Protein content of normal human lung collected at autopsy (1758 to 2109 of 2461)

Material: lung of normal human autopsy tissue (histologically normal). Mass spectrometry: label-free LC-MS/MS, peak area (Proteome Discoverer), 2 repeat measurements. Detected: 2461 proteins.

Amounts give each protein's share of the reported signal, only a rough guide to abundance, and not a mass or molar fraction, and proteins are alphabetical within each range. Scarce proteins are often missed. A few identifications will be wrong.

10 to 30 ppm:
• ABLIM1
• ACHE
• ADGRE5
• ADPGK
• ANKRD44
• ANXA13
• AP1S2
• AP2S1
• AP3B1
• APRT
• AQR
• ARMC1
• ARRB2
• ATP13A1
• BAG6
• BAZ1B
• BCS1L
• BRIX1
• BZW1
• CAMK1
• CAPN2
• CAPRIN1
• CBX1
• CCDC22
• CCS
• CD34
• CD99
• CDC42BPA
• CDC42BPB
• CDK5RAP3
• CDS2
• CGNL1
• CHCHD2
• CHMP6
• CLIP1
• CMPK1
• COL8A1
• CSNK2A2
• CSPG4
• CTNNBL1
• DAB2
• DCTN4
• DHRS7B
• DMPK
• DNAJB1
• DNM1L
• DOCK4
• DOCK6
• DPM1
• DRG2
• DTX3L
• ECE1
• EEF1E1
• EIF3I
• EIF4G1
• EIF4G3
• ELOC
• EMC1
• ENY2
• EPB41L4B
• EPB41L5
• EPS15L1
• ERBIN
• EXOC3
• EXOC5
• F5
• FAM3C
• FARSB
• FKBP2
• FPGT
• G3BP2
• GAR1
• GBP4
• GCLM
• GIMAP7
• GLRX
• GMPPB
• GNG7
• GOLGA2
• GRK2
• GRK3
• GSDMD
• GSTK1
• HARS2
• HCFC1
• HIP1R
• HLA-E
• HNRNPDL
• HPRT1
• HUWE1
• IARS1
• ICAM2
• IFIT1
• IGF2R
• IGFBP7
• IGHV3-30
• IGLV3-19
• IL19
• INF2
• INMT
• IQGAP2
• ITGAL
• ITIH3
• ITIH5
• ITPR2
• JAM2
• KHSRP
• LGALS9
• LMTK3
• LPCAT3
• LRG1
• LRRC1
• LRRC32
• MAN2A1
• MAP2K1
• MAP2K2
• MBOAT7
• MEAK7
• MECP2
• MFAP5
• MFSD10
• MGLL
• MLEC
• MT1H
• MTDH
• MTPAP
• MX1
• MX2
• MYO1E
• MYZAP
• NAA25
• NAGA
• NAP1L4
• NCAM2
• NCK2
• NDE1
• NDEL1
• NEDD4
• NEDD4L
• NEXN
• NFIB
• NHERF1
• NMNAT1
• NOP58
• NPC1
• NR3C1
• NRM
• NT5C2
• NUP133
• NUP188
• NUP205
• OSBPL8
• PARVB
• PCYT1A
• PDCD4
• PDCD5
• PDPR
• PEPD
• PKP4
• PLEK
• PLEKHG4
• PODN
• POLR2E
• PPA1
• PRKCA
• PRKCH
• PSIP1
• PTGES2
• PTGS1
• RAB3GAP1
• RAD21
• RBM14
• RETREG3
• RFC4
• RHOT1
• RIGI
• RIPOR1
• RNPEP
• RPL10
• RPL36
• RRAGC
• RTCA
• RTRAF
• SAA1
• SAA2
• SAMD9L
• SCRIB
• SDCBP
• SEC23B
• SELENOF
• SERBP1
• SERPING1
• SF3B4
• SFXN1
• SGCE
• SH3KBP1
• SIN3A
• SKP1
• SLC14A1
• SLK
• SMAD5
• SMARCA1
• SNRPA1
• SNRPD2
• SNRPF
• SON
• SPCS2
• SRC
• SRPRB
• SRRM2
• SSB
• SSC5D
• STAG1
• STAM2
• STIP1
• STK10
• STRBP
• STRN3
• STX4
• STXBP2
• TAP2
• TBCB
• THOC2
• TLR3
• TNKS1BP1
• TOMM70
• TUBG1
• U2SURP
• UBA7
• UBE2L3
• UBQLN1
• UBQLN4
• UNC93B1
• USP9X
• VAC14
• VPS11
• VPS13C
• VPS16
• VPS25
• VPS4A
• VPS4B
• WASHC4
• YARS1

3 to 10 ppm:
• ADRM1
• AGO2
• ANK3
• AP1M1
• ARHGEF17
• ATG7
• BCL2
• BMP2K
• C8B
• CALHM2
• CASP6
• CFHR1
• CHD3
• CHD4
• CHD5
• CNBP
• CSTF2
• DOCK5
• DOCK9
• DPY30
• DR1
• EMILIN2
• EML3
• EPCAM
• EXOC1
• FRMPD1
• FTO
• GDAP1
• GIMAP1
• GLB1
• GOLT1B
• HECTD4
• HGS
• HLA-DQB1
• IGKV4-1
• IRF2BPL
• LAMTOR5
• LNPEP
• LPXN
• LRCH3
• MAN2C1
• MARCKSL1
• MBNL1
• MCCC2
• MGAM
• MMUT
• MTREX
• MYO9B
• NAP1L1
• NCF2
• NDUFB7
• NEMP1
• NUDT5
• NUP43
• OAS3
• PABPN1
• PALMD
• PANK4
• PARP4
• PDIA5
• PFDN6
• PLAA
• POLR2G
• PPP2R2D
• PPP4C
• PPP6R3
• PRC1
• PRG2
• PSMC4
• PTPMT1
• PYCARD
• RBM17
• RBM42
• RBP4
• RIPK1
• SAFB
• SARS1
• SCAMP1
• SEC13
• SEC24B
• SEC24C
• SERPINA7
• SFTPB
• SLC25A20
• SLC27A3
• SNTB1
• SRRT
• SRSF1
• STAT2
• STAT5A
• STK25
• STK26
• TAOK3
• TCOF1
• TINAGL1
• TOLLIP
• TOP2A
• TRAF3IP3
• TRIM33
• TUBGCP3
• UBLCP1
• UBXN6
• UNC13D
• USO1
• USP39
• WDR11
• WDR77
• WDR91
• ZC3HAV1